# MSI1 (RNA-binding protein Musashi homolog 1), Homo sapiens

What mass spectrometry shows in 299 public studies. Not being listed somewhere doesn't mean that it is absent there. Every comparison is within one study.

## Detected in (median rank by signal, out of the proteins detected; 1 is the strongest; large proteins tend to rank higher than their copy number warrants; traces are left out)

  neural stem cells — no. 490 of 8400 (2 studies, 470 to 510)
  pluripotent stem cell-derived neurons — no. 500 of 4100 (1 study)
  embryoid bodies — no. 700 of 7200 (1 study)
  neural progenitor cells — no. 630 of 5700 (5 studies, 260 to 1100)
  neural stem cell spheroids — no. 440 of 2600 (1 study)
  medulloblastoma — no. 790 of 7700 (2 studies, 730 to 840)
  retina — no. 580 of 4100 (2 studies, 530 to 630)
  HEK293T cells (Homo sapiens with Severe acute respiratory syndrome coronavirus 2) — no. 670 of 5200 (1 study)
  medulloblastoma tumor — no. 880 of 8300 (1 study)
  cerebral organoids — no. 710 of 5400 (9 studies, middle half 480 to 1600)
  ventricular zone — no. 530 of 2600 (1 study)
  iPSC-derived dopaminergic neurons — no. 1000 of 8800 (1 study)
  iPSC-derived neuronal cells — no. 980 of 7600 (1 study)
  neural retina — no. 320 of 810 (1 study)
  IMR-32 cells — no. 640 of 3200 (1 study)
  stem cell-derived cerebral organoids — no. 860 of 5600 (1 study)
  brain organoids (Homo sapiens with Oropouche virus) — no. 890 of 5200 (1 study)
  LGG275 astrocytoma cells — no. 910 of 5300 (1 study)
  D283 Med cells — no. 1200 of 9600 (1 study)
  telencephalic organoids — no. 1000 of 5900 (1 study)
  double-positive cells — no. 1000 of 5800 (1 study)
  LUHMES cells — no. 950 of 4700 (2 studies, 510 to 1400)
  frontal lobe — no. 780 of 3000 (1 study)
  iPSC-derived astrocytes (Homo sapiens with JC polyomavirus) — no. 1300 of 7600 (1 study)
  skeletal muscle organoids — no. 470 of 920 (1 study)
  differentiated neural progenitor cells — no. 1200 of 5900 (1 study)
  iPSC-derived neural stem cells (Homo sapiens with Dengue virus) — no. 610 of 1500 (1 study)
  iPSC-derived midbrain progenitor cells — no. 1300 of 6700 (1 study)
  prostate cancer cells — no. 1600 of 9600 (1 study)
  iPSC-derived neural stem cells — no. 650 of 1500 (1 study)
  iPSC-derived astrocytes — no. 1300 of 6100 (2 studies, 980 to 1600)
  brainstem organoids — no. 940 of 3000 (1 study)
  neurons — no. 1300 of 5800 (1 study)
  iPSC-derived neural cells — no. 1600 of 8300 (1 study)
  iPSC-derived podocytes — no. 1000 of 3400 (1 study)
  cortical organoids — no. 1200 of 4800 (5 studies, 650 to 2700)
  iPSC-derived neural stem cells (Homo sapiens with Zika virus) — no. 690 of 1500 (1 study)
  iPSC-derived cardiac cells — no. 1500 of 6800 (1 study)
  NLF cells — no. 1100 of 3600 (1 study)
  NT2-D1 cells — no. 1400 of 4800 (1 study)
  patient-derived glioblastoma cells — no. 1300 of 4100 (1 study)
  diffuse intrinsic pontine glioma cells — no. 1100 of 2600 (1 study)
  iPSC-derived neurons — no. 1800 of 6800 (6 studies, 580 to 3100)
  iPSC-derived cardiomyocytes — no. 1700 of 6200 (3 studies, 1600 to 3600)
  Huh7 cells (Homo sapiens with Severe acute respiratory syndrome coronavirus 2) — no. 1700 of 5900 (2 studies, 990 to 2400)
  cortical neurons — no. 1000 of 2200 (1 study)
  HD-MB03 cells — no. 1500 of 4300 (2 studies, 720 to 2300)
  embryonic stem cells — no. 1900 of 7100 (6 studies, 1400 to 2600)
  teratoma — no. 1400 of 3400 (1 study)
  Huh7 xenograft tumor (Homo sapiens with Mus musculus) — no. 1600 of 4400 (1 study)
  HAP1 cells — no. 2000 of 7000 (12 studies, middle half 1700 to 2300)
  Hep3B2.1-7 cells — no. 2000 of 6600 (1 study)
  induced neurons — no. 1900 of 5900 (5 studies, 1500 to 2400)
  QBI-293 cells — no. 2100 of 7000 (1 study)
  kidney organoids — no. 1600 of 3500 (1 study)
  SU-DIPGXIII cells — no. 1400 of 2600 (1 study)
  midbrain organoids — no. 1300 of 2500 (1 study)
  high-grade glioma — no. 1300 of 2300 (1 study)
  Huh-7 Lunet cells — no. 1400 of 2700 (1 study)
  induced pluripotent stem cells — no. 2400 of 7700 (15 studies, middle half 1700 to 3000)
  1411H cells — no. 1300 of 2100 (1 study)
  HEK293 Flp-In cells — no. 2600 of 8400 (1 study)
  MEL202 R625G-DEG cells — no. 2600 of 7900 (1 study)
  RKO cells — no. 2400 of 6500 (6 studies, 1800 to 2600)
  HEK293T cells — no. 2300 of 6200 (31 studies, middle half 1700 to 3200)
  NBL-S cells — no. 1900 of 3900 (1 study)
  iPS cells — no. 1900 of 3800 (4 studies, 1300 to 3300)
  stem cell-derived islets — no. 2100 of 4700 (1 study)
  SK-N-BE(2) cells (Homo sapiens with Human alphaherpesvirus 3) — no. 2300 of 5600 (1 study)
  SK-N-BE(2) cells — no. 2300 of 5600 (1 study)
  Huh7 cells — no. 2700 of 7900 (6 studies, 2100 to 4500)
  foreskin fibroblasts — no. 2900 of 9000 (1 study)
  iPSC-derived midbrain dopaminergic neurons — no. 2600 of 6800 (2 studies, 1000 to 4100)
  GP2d cells — no. 2700 of 6700 (1 study)
  MO3.13 cells — no. 1800 of 3100 (1 study)
  glioma stem cells — no. 2800 of 7000 (3 studies, 2200 to 3500)
  293T cells (Homo sapiens with Severe acute respiratory syndrome coronavirus 2) — no. 2900 of 7600 (1 study)
  retinal pigment epithelium — no. 2800 of 7100 (1 study)
  293T cells — no. 2900 of 7600 (1 study)
  neuroepithelial stem cells — no. 1900 of 3200 (1 study)
  GSC456 glioblastoma stem cells — no. 2800 of 7000 (1 study)
  iPSC-derived retinal pigment epithelium — no. 2900 of 7600 (1 study)
  KYSE-270 cells — no. 3200 of 8300 (1 study)
  cardiac microtissues — no. 1900 of 2800 (1 study)
  DKFZ-BT66 cells — no. 2700 of 5700 (1 study)
  SH-SY5Y cells — no. 3100 of 7500 (12 studies, middle half 2200 to 4100)
  glioblastoma stem cells — no. 1900 of 2900 (2 studies, 1700 to 2100)
  A549-ACE2 cells — no. 2500 of 5100 (1 study)
  HEK293 cells — no. 3000 of 7000 (34 studies, middle half 2400 to 3300)
  H9 embryonic stem cells — no. 2400 of 4600 (1 study)
  Huh7 cells (Homo sapiens with SARS coronavirus) — no. 2900 of 6500 (1 study)
  SW1463 cells — no. 3400 of 8600 (1 study)
  A549-ACE2 cells (Homo sapiens with Severe acute respiratory syndrome coronavirus 2) — no. 2600 of 5200 (1 study)
  Huh7 cells (Homo sapiens with MERS coronavirus) — no. 3100 of 6900 (1 study)
  BE(2)-C cells — no. 3200 of 7400 (1 study)
  Ishikawa cells — no. 2700 of 5400 (2 studies, 2100 to 3400)
  pancreatic neuroendocrine neoplasm — no. 3100 of 7000 (1 study)
  NB1 cells — no. 3500 of 8300 (2 studies, 2800 to 4300)
  Flp-In T-REx 293 cells — no. 3500 of 8300 (1 study)
  induced hepatocytes — no. 3000 of 5900 (1 study)
  astrocytes (Homo sapiens with Human immunodeficiency virus 1 with Severe acute respiratory syndrome coronavirus 2) — no. 3000 of 5600 (1 study)
  K029A cells — no. 3300 of 6600 (1 study)
  iPSC-derived cardiomyocyte differentiation culture — no. 2700 of 4400 (1 study)
  astrocytes (Homo sapiens with Severe acute respiratory syndrome coronavirus 2) — no. 3000 of 5600 (1 study)
  Ewing sarcoma xenograft tumors (Homo sapiens with Mus musculus) — no. 3000 of 5600 (1 study)
  22Rv1 cells — no. 3200 of 6300 (4 studies, 2400 to 3900)
  astrocytes — no. 3100 of 5600 (1 study)
  PC-3 cells — no. 3700 of 7500 (1 study)
  lentoid bodies — no. 4000 of 8700 (1 study)
  LNCaP cells — no. 3500 of 6400 (2 studies, 2800 to 4100)
  glioblastoma cells — no. 3700 of 6800 (4 studies, 940 to 5500)
  VCaP cells — no. 3600 of 6300 (2 studies, 3300 to 3900)
  SW480 cells — no. 3900 of 7200 (2 studies, 2800 to 5000)
  Flp-In 293 cells — no. 4100 of 7700 (1 study)
  HepG2 cells — no. 3900 of 7000 (4 studies, 3800 to 4000)
  brain — no. 3600 of 5700 (2 studies, 3300 to 3900)
  SNU-423 cells — no. 3900 of 6600 (1 study)
  TT cells — no. 4300 of 8100 (1 study)
  MCF-7 cells — no. 4200 of 7900 (4 studies, 3800 to 5700)
  lymphoma cell lines — no. 4600 of 9100 (1 study)
  T-REx-293 cells — no. 4100 of 7100 (2 studies, 3300 to 4900)
  HCT116 cells — no. 4500 of 8300 (7 studies, 2500 to 6100)
  U2OS cells — no. 4200 of 7000 (4 studies, 3200 to 5000)
  KCNR cells — no. 4800 of 8700 (1 study)
  MAST109 cells — no. 4800 of 8700 (1 study)
  HFFF-TERT fibroblasts (Homo sapiens with Vaccinia virus) — no. 4000 of 5800 (1 study)
  HT-29 cells — no. 4500 of 7500 (1 study)
  A549 cells — no. 4400 of 6900 (4 studies, 3900 to 4900)
  BT-474 cells — no. 4800 of 8000 (2 studies, 4200 to 5400)
  T47D cells — no. 4100 of 5900 (1 study)
  hESC-derived organoids — no. 4600 of 7200 (1 study)
  U-87 MG cells — no. 4700 of 7400 (1 study)
  jejunal enteroids — no. 4600 of 6700 (1 study)
  Mast97 cells — no. 5300 of 8700 (1 study)
  Caco-2 cells — no. 5000 of 7400 (1 study)
  pancreatic islets — no. 4800 of 6900 (1 study)
  Caco-2 cells (Homo sapiens with Severe acute respiratory syndrome coronavirus 2) — no. 5000 of 7400 (1 study)
  ovarian tumor — no. 5400 of 8100 (2 studies, 4600 to 6200)
  COR-L24 cells — no. 5700 of 8500 (1 study)
  LS180 cells — no. 6500 of 11000 (1 study)
  1321N1 cells — no. 7100 of 11000 (1 study)

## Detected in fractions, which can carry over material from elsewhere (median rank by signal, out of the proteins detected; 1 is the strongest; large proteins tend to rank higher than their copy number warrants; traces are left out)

  fetal cortex cerebroids, soluble ECM fraction — no. 280 of 2800 (1 study)
  HEK293F cells, sucrose cushion pellet — no. 380 of 2000 (1 study)
  iPSC-derived cortical neurons, insoluble fraction — no. 950 of 3200 (1 study)
  NGP cells, plasma membrane — no. 1300 of 5500 (1 study)
  HEK293T cells, microsomes — no. 1600 of 6400 (1 study)

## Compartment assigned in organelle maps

  high-density nucleosol, including ribosome — HCC827 cells, NCI-H322 cells

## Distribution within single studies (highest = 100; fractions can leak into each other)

  autonomic ganglia cancer cell lines 100, endometrium cancer cell lines 53, bone cancer cell lines 47, prostate cancer cell lines 27, down to thyroid cancer cells 5
  HCC1187 cells 100, LCC2 cells 33, HCC1937 cells 14, MCF7 cells 14, down to HCC70 cells 7
  SUM185PE cells 100, HCC1599 cells 80, HCC1937 cells 53, HCC2157 cells 42, down to MDA-MB-453 cells 32
  neural progenitor cells 100, cortical neurons 36, induced pluripotent stem cells 20
  embryoid bodies 100, induced pluripotent stem cells 20, foreskin fibroblasts 12
  RKO cells 100, induced pluripotent stem cells 27, HT-29 cells 14
  embryoid bodies 100, embryonic stem cells 51, foreskin fibroblasts 32
  embryoid bodies 100, embryonic stem cells 82, foreskin fibroblasts 38
  KYSE-270 cells 100, TT cells 53, COR-L24 cells 25, SU.86.86 cells 7
  induced pluripotent stem cells 100
  HuH-6 cells 100, Huh7 cells 81, Hep3B cells 69, SNU-182 cells 31, down to HLE cells 10
  RKO cells 100, HEK293 cells 84, LNCaP cells 29, Jurkat cells 23, down to HepG2 cells 3
  Huh-6 cells 100, Huh7 cells 81, Hep3B cells 69, SNU-182 cells 31, down to HLF cells 10
  SH-SY5Y cells 100, NLF cells 76, NBL-S cells 50
  fractions of neural stem cells: nucleus 100, whole 57, cytosol 47
  fractions of HEK293T cells: microsomes 100, REEP5-positive ER membrane vesicles 54, whole 32
  fractions of HEK293T cells: microsomes 100, SEC61b-positive ER membrane vesicles 63, whole 33

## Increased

  human 22Rv1 prostate cancer cells vs human RWPE-1 benign prostate epithelial cells; 22Rv1 prostate cancer cells vs benign RWPE-1 cells, both in MEM: quantified only in 22Rv1 (n=3)
  human Calu-3 cells; SARS-CoV-2 infection (24 h) vs mock: 1.3x (n=3)
  brain microvessels isolated from post-mortem human cortex; development group (neonates and infants) vs children and adults: 2.3x (n=10)
  human cerebral organoids derived from stem cells; day 25 vs day 0 of differentiation: 1.8x (n=4)
  human cerebral organoids derived from stem cells; day 43 vs day 0 of differentiation: 1.8x (n=4)
  embryoid bodies differentiated from human hi12 iPSCs vs human hi12 induced pluripotent stem cells; embryoid bodies vs iPSCs: 4.8x (n=3)
  embryoid bodies differentiated from human H9 embryonic stem cells vs human H9 embryonic stem cells; embryoid body differentiation vs undifferentiated stem cells: 1.9x (n=3)
  human EW-1 Ewing sarcoma cells with doxycycline-inducible EWSR1-FLI1 shRNA; doxycycline-induced EWSR1-FLI1 knockdown vs untreated: 1.5x (n=3)
  urea-soluble insoluble fraction of human HEK293 cells transfected with huntingtin exon 1 constructs; Httex1 72Q vs Httex1 16Q: 5.2x (n=3)
  urea-soluble insoluble fraction of human HEK293 cells transfected with huntingtin exon 1 constructs; Httex1 72Q-GFP vs GFP alone: 3.6x (n=3)
  human HEK293 Flp-In T-REx cells; ATP5MG-tFT expression vs no fusion protein: quantified only in ATP5MG-tFT (n=4)
  human HEK293 cells; COX6B1 knockout vs wild type: 1.5x (n=3)
  human HepG2 cells; JMJD5 knockout vs wild type: 1.5x (n=3)
  induced hepatocytes differentiated from human iPSCs in culture vs human induced pluripotent stem cells; induced hepatocytes vs iPSCs, both control: 2x (n=5)
  H9 human embryonic stem cells differentiating into induced neurons by NGN2 induction; day 1 vs day 0 of neuronal differentiation: 1.7x (n=2)
  H9 human embryonic stem cells differentiating into induced neurons by NGN2 induction; day 2 vs day 0 of neuronal differentiation: 2.5x (n=2)
  H9 human embryonic stem cells differentiating into induced neurons by NGN2 induction; day 4 vs day 0 of neuronal differentiation: 2.5x (n=2)
  H9 human embryonic stem cells differentiating into induced neurons by NGN2 induction; day 6 vs day 0 of neuronal differentiation: 3.1x (n=2); this study has 3 more such comparisons
  human iPSC-derived NGN2-induced glial-free excitatory neurons (igNeurons) differentiated from iPSCs; 9 days of differentiation vs undifferentiated iPSCs: 1.6x (n=3)
  human iPSC-derived cells carrying doxycycline-inducible NGN2, cultured feeder-free; day 7 of neuronal induction vs undifferentiated iPSCs: 2.9x (n=3)
  human iPSC-derived cells carrying doxycycline-inducible NGN2, cultured feeder-free; day 14 of neuronal induction vs undifferentiated iPSCs: 2.8x (n=3)
  small extracellular vesicles from the supernatant of human iPSC-derived astrocytes; JC polyomavirus infection (day 14) vs mock infection: 1.9x (n=4)
  small extracellular vesicles from the supernatant of human iPSC-derived astrocytes; JC polyomavirus infection (day 21) vs mock infection: 2.1x (n=4)
  human KOLF2.1J iPSCs differentiated into neurons in culture; day 3 of neuronal differentiation vs undifferentiated iPSCs: 5.7x (n=5)
  human KOLF2.1J iPSCs differentiated into neurons in culture; day 7 of neuronal differentiation vs undifferentiated iPSCs: 5.9x (n=5)
  human KOLF2.1J iPSCs differentiated into neurons in culture; day 10 of neuronal differentiation vs undifferentiated iPSCs: 3.2x (n=5)
  human KOLF2.1J iPSCs differentiated into neurons in culture; day 14 of neuronal differentiation vs undifferentiated iPSCs: 2.5x (n=5); this study has 2 more such comparisons
  human NGN3-inducible iPSC-derived neurons (NGN3m line) differentiated in culture; day 1 vs day 0 of doxycycline-induced NGN3 differentiation: 2.1x (n=3)
  human NGN3-inducible iPSC-derived neurons (NGN3m line) differentiated in culture; day 3 vs day 0 of doxycycline-induced NGN3 differentiation: 3.2x (n=3)
  human NGN3-inducible iPSC-derived neurons (NGN3m line) differentiated in culture; day 5 vs day 0 of doxycycline-induced NGN3 differentiation: 3.9x (n=3)
  human Ff-I01 iPSCs differentiated into hepatocyte-like cells in 2D culture; day 4 of differentiation vs day 0 iPSCs: 1.5x (n=2)
  human Ff-I01 iPSCs differentiated into hepatocyte-like cells in 2D culture; day 7 of differentiation vs day 0 iPSCs: 1.8x (n=3)
  human jejunal enteroids derived from adult stem cells; basal-out suspension culture vs Matrigel culture, both in differentiation medium for 6 days: 2.8x (n=4)
  human JMSU1 bladder cancer cells; erdafitinib-resistant vs parental: 2.5x (n=3)
  liver tissue from patients with hepatocellular carcinoma; hepatocellular carcinoma tumor vs adjacent non-tumor tissue: 2.3x (n=124)
  human LNCaP prostate cancer cells vs human RWPE-1 benign prostate epithelial cells; LNCaP prostate cancer cells vs benign RWPE-1 cells, both in MEM: quantified only in LNCaP (n=3)
  early-stage non-small cell lung cancer tumours; squamous cell carcinoma vs adenocarcinoma: 1.7x (n=32)
  early-stage non-small cell lung cancer tumours; large cell neuroendocrine carcinoma vs adenocarcinoma: 3.2x (n=10)
  human MCF7 breast cancer cells; long-term estrogen deprivation vs parental regular medium: 2.3x (n=3)
  neural progenitor cells differentiated from human induced pluripotent stem cells vs human induced pluripotent stem cells; neural progenitor cells vs pluripotent stem cells: 4.7x (n=6)
  3D neural stem cell spheroids derived from human SBAD2 iPSCs by neural induction vs human SBAD2 induced pluripotent stem cells; day 21 neural stem cells vs day 0 iPSCs: quantified only in D21 control (n=5)
  human pluripotent stem cells differentiating into cerebral organoids; 4 days vs 0 min of differentiation: 1.6x (n=4)
  human pluripotent stem cells differentiating into cerebral organoids; 8 days vs 0 min of differentiation: 2.1x (n=4)
  human U251 glioblastoma cells under continuous temozolomide treatment; temozolomide for 6 days vs untreated: 1.7x (n=5)

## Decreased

  brain organoids derived from human induced pluripotent stem cells; prototypic OROV BeAn infection vs mock: 2x (n=3)
  brain organoids derived from human induced pluripotent stem cells; novel reassortant OROV infection vs mock: 2x (n=3)
  cortical neurons differentiated from human induced pluripotent stem cells vs neural progenitor cells differentiated from human induced pluripotent stem cells; neurons vs neural progenitor cells: 2.3x (n=6)
  human neocortex-derived neuroepithelial stem cell cultures; 120 days of differentiation vs undifferentiated stem cells: 2.7x (n=2)
  human H9 embryonic stem cells grown on Matrigel after passage on mouse feeder fibroblasts; DAP5 shRNA knockdown vs non-targeting shRNA: 5.5x (n=4)
  patient-derived GNS166 glioma stem cells cultured as adherent neural stem cell cultures; 5 µM FRB44 vs untreated: 1.6x (n=4)
  patient-derived GNS166 glioma stem cells cultured as adherent neural stem cell cultures; 5 µM FRB56 vs untreated: 1.8x (n=4)
  human HCT116 colon cancer cells; 40 µM berberine vs DMSO control: quantified only in control (n=3, technical repeats)
  human HEK293T cells; abasic-modified miR-34a vs negative control siRNA: 1.3x (n=5)
  human induced pluripotent stem cells undergoing hepatogenic differentiation; day 12 of hepatogenic differentiation vs day 0 undifferentiated: 2.3x (n=4)
  human HMC3 microglia cells; PLD3 knockout vs wild type: 2.1x (n=3)
  human IMR-32 neuroblastoma cells stably transduced with shRNA lentivirus; PHLDA1 silencing vs control shRNA: 2.5x (n=5)
  human iPSC-derived NGN2-induced glial-free excitatory neurons (igNeurons) differentiated from iPSCs; day 40 neurons vs undifferentiated iPSCs: 2x (n=3)
  human induced pluripotent stem cells 201B7 vs human dermal fibroblasts HDF1388 in culture; iPSC 201B7 vs parental dermal fibroblasts: 2.1x (n=3)
  human iPSC-derived cardiomyocytes; day 60 vs day 5 of maturation, wild type: 17x (n=3)
  human iPSC-derived cardiomyocytes; day 60 vs day 5 of maturation, cTnC D65A mutant: 29x (n=3)
  human induced pluripotent stem cells differentiated into keratinocytes in culture; day 17 of differentiation vs day 0: 2.1x (n=5)
  human induced pluripotent stem cells differentiated into keratinocytes in culture; passage 0 vs day 17 of differentiation: 2.4x (n=5)
  human Ff-I01 iPSCs differentiated into hepatocyte-like cells in 2D culture; day 17 of differentiation vs day 0 iPSCs: 1.5x (n=2)
  human Ff-I01 iPSCs differentiated into hepatocyte-like cells in 2D culture; day 21 of differentiation vs day 0 iPSCs: 1.6x (n=3)
  human K029A melanoma cells; chronic BRAF-inhibitor resistant vs parental, both DMSO-treated: 7.6x (n=3)
  pancreatic cells differentiated in vitro from human embryonic stem cell line HUES8; day 59 duct-like organoids vs day 13 pancreatic progenitors: 4.3x (n=3)
  human SH-SY5Y neuroblastoma cells; retinoic acid in 10% FBS for 6 days vs undifferentiated: 1.7x (n=3)
  human SH-SY5Y neuroblastoma cells; retinoic acid then retinoic acid plus TPA in 10% FBS for 6 days vs undifferentiated: 1.7x (n=3)
  human SH-SY5Y neuroblastoma cells; retinoic acid then retinoic acid plus TPA in 3% FBS for 6 days vs undifferentiated: 1.5x (n=3)
  human SH-SY5Y neuroblastoma cells; differentiation for 10 days vs undifferentiated, wild type: 1.7x (n=3)
  intact dorsal forebrain-enriched telencephalic organoids grown from human H9 embryonic stem cells; day 90 vs day 60: 1.4x (n=3)
  human WERI-RB1 retinoblastoma cells; etoposide-resistant WERI-ETOR vs parental WERI-RB1: 2.6x (n=5)

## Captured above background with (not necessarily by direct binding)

  anti-FLAG pull-downs from human 293FT cells; FLAG-SPSB1 pull-down vs empty vector pull-down: 8.2x (n=4)
  anti-EZH2 pull-downs from human DIPG007 diffuse midline glioma cells vs anti-IgG control pull-downs from human DIPG007 diffuse midline glioma cells; EZH2 pull-down vs IgG control: quantified only in EZH2 IP (n=3)
  tagged-bait pull-downs from human Flp-In T-REx 293 cells; ADAR1 p110 wild-type bait vs GFP control bait, no interferon: quantified only in p110 WT untreated (n=3)
  Sec61b pull-downs from human HEK293 cells; wild-type Sec61b pull-down with ER stress-inducing drug vs control pull-down: 3.7x (n=2)
  anti-GFP pull-downs from human HEK293 cells expressing ZCCHC4-GFP vs anti-GFP pull-downs from human HEK293 cells expressing GFP; ZCCHC4-GFP pull-down vs GFP alone: quantified only in ZCCHC4-GFP (n=6)
  GFP-Trap pull-downs from human HEK-293 T-REx Flp-In cells; GFP-METTL9 pull-down vs GFP alone: 7.8x (n=3)
  anti-FLAG pull-downs from human Flp-In T-REx HEK-293 cells expressing BirA-FLAG-GATAD1; wild-type GATAD1 pull-down vs non-induced control: 2.5x (n=3)
  anti-FLAG pull-downs from human Flp-In T-REx HEK-293 cells expressing BirA-FLAG-GATAD1; GATAD1 S102A pull-down vs non-induced control: 2x (n=3)
  streptavidin pull-downs of APEX2-labelled proteins from human HEK293 cells expressing APEX2-fused constructs; wild-type TTP-APEX2 pull-down vs GFP-APEX2 pull-down: 6.2x (n=3)
  anti-GFP pull-downs from human HEK293T cells transiently expressing GFP-fusion proteins; GFP-TRIB3 pull-down vs GFP alone: quantified only in TRIB3 WT (n=3)
  anti-GFP pull-downs from human HEK293T cells transiently expressing GFP-fusion proteins; GFP-TRIB3 N-terminal deletion pull-down vs GFP alone: quantified only in TRIB3 dN (n=3)
  anti-GFP pull-downs from human HEK293T cells transiently expressing GFP-fusion proteins; GFP-TRIB3 C-terminal deletion pull-down vs GFP alone: quantified only in TRIB3 dC (n=3)
  anti-GFP pull-downs from human HEK293T cells transiently expressing GFP-fusion proteins; GFP-TRIB2 pull-down vs GFP alone: 5.4x (n=3)
  Af1521 macrodomain pull-downs from human HEK293T cells expressing YFP-PARP14 vs empty control-bead pull-downs from human HEK293T cells expressing YFP-PARP14; Af1521 beads vs empty beads, with wild-type PARP14 expressed: quantified only in WT Af1521 (n=5, technical repeats)
  streptavidin pull-downs of APEX2-labelled proteins from doxycycline-induced human HEK293T cells expressing APEX2 fusion constructs; wild-type TTP-APEX2 pull-down vs GFP-APEX2 control: 9.6x (n=3)
  anti-HA pull-downs from human Huh7.5 hepatoma cells; HA-tagged IGF2BP2 pull-down vs empty-vector control pull-down, mock-infected: quantified only in IGF2BP2 mock (n=5)
  anti-HA pull-downs from human Huh7.5 hepatoma cells; HA-tagged IGF2BP2 pull-down vs empty-vector control pull-down, Zika virus-infected: quantified only in IGF2BP2 ZIKV (n=5)
  centrosome-bait immunoprecipitates from iPSC-derived human neural stem cells (day 15); CEP63 pull-down vs no-antibody control, DMSO-treated: quantified only in CEP63 DMSO (n=4)
  anti-GFP pull-downs from human iPSC-derived neurons; wild-type FUS-eGFP pull-down vs untargeted control pull-down: 54x (n=3)
  anti-GFP pull-downs from human iPSC-derived neurons; P525L FUS-eGFP pull-down vs untargeted control pull-down: 18x (n=3)
  immunoprecipitates from oocyte-like cells differentiated from human H9 embryonic stem cells with BMP4 and BOLL overexpression; anti-BOLL pull-down vs IgG control pull-down: quantified only in anti-BOLL (n=2)
  streptavidin pull-downs of APEX-biotinylated proteins from tetracycline-induced human U2OS cells under sodium arsenate stress; G3BP1-APEX vs NES-APEX pull-down, both with DMSO and arsenate stress: quantified only in G3BP1-APEX DMSO (n=3)
  streptavidin pull-downs of APEX-biotinylated proteins from tetracycline-induced human U2OS cells under sodium arsenate stress; G3BP1-APEX vs NES-APEX pull-down, both with QUMA-1 and arsenate stress: 2.7x (n=4)

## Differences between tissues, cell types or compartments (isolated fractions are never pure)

  microdissected layers of human developing neocortex; cortical plate vs ventricular zone: 7.9x lower (n=4, technical repeats)
  Homo sapiens cultured cells; nucleus vs cytoplasm in mock-infected cells: 3.3x higher (n=4)
  Homo sapiens; fibroblasts vs iPSCs: 1.7x lower (n=3)
  Homo sapiens; foreskin fibroblasts vs H9 embryonic stem cells: 1.6x lower (n=3)
  Homo sapiens; foreskin fibroblasts vs HS980 embryonic stem cells: 2.1x lower (n=3)
  Homo sapiens HEK293F cells; nuclear fraction vs cytoplasmic fraction: 2.3x higher (n=4)
  human HEK293T cells expressing cleavable epitope-tagged REEP5; microsomes vs cell lysate: 3x higher (n=3)
  human HEK293T cells expressing cleavable epitope-tagged SEC61b; microsomes vs cell lysate: 2.9x higher (n=3)
  Homo sapiens; HepG2 cells vs PH5CH hepatocytes: 2.2x higher (n=3)
  Homo sapiens; HUVECs vs iPSCs: quantified only in iPSC (n=3)
  human neural stem cells; nucleus vs whole cell input: 1.7x higher (n=4)
  human neural stem cells; nucleus vs cytosol: 2.1x higher (n=4)
  Homo sapiens; hSYN1::dTomato+ neurons vs SOX2::EGFP+ progenitors at day 40: 2.1x lower (n=3)
  Homo sapiens; hSYN1::dTomato+ neurons vs SOX2::EGFP+ progenitors at day 60: 2.2x lower (n=3)
  Homo sapiens; hSYN1::dTomato+ neurons vs SOX2::EGFP+ progenitors at day 90: 1.8x lower (n=3)
  Homo sapiens; hSYN1::dTomato+ neurons vs SOX2::EGFP+ progenitors at day 120: 1.5x lower (n=3)
  Homo sapiens; RKO cells vs iPSCs: 3.7x higher (n=3)

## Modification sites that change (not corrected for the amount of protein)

  S12 phosphorylation (O43347): human BT-474 cells; 10% serum (10 min) vs untreated: 2.3x lower (n=4)
  S15 phosphorylation (O43347): human pluripotent stem cells differentiating into cerebral organoids; 8 days vs 0 min of differentiation: 1.5x higher (n=4)
  S191 phosphorylation (O43347): human pluripotent stem cells differentiating into cerebral organoids; 8 days vs 0 min of differentiation: 1.5x higher (n=4)